## BT_1383 – Oxidoreductase, aldo/keto reductase in Bacteroides thetaiotaomicron

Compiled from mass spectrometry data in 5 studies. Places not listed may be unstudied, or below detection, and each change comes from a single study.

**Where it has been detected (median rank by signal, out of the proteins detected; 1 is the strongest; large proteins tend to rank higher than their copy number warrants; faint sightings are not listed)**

* cultured cells (Bacteroides thetaiotaomicron with Agathobacter rectalis)	rank 350 of 2000 (1 study)
* cultured cells	rank 420 of 1900 (4 studies, 280 to 670)

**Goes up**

* bamH deletion vs wild type — total membrane fraction of Bacteroides thetaiotaomicron VPI-5482 cultured anaerobically in rich medium — 1.7x (n=3)
* BT1221 (G6PDH) deletion vs wild type — whole cells of Bacteroides thetaiotaomicron VPI-5482 — 5.3x (n=6)
* rokA (glucokinase) deletion vs wild type — whole cells of Bacteroides thetaiotaomicron VPI-5482 — 3.3x (n=5)
* rokA deletion in ppGpp0 background vs ppGpp0 alone — whole cells of Bacteroides thetaiotaomicron VPI-5482 — 1.7x (n=6)

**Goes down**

* ppGpp0 in rokA deletion vs rokA deletion alone — whole cells of Bacteroides thetaiotaomicron VPI-5482 — 2.1x (n=5)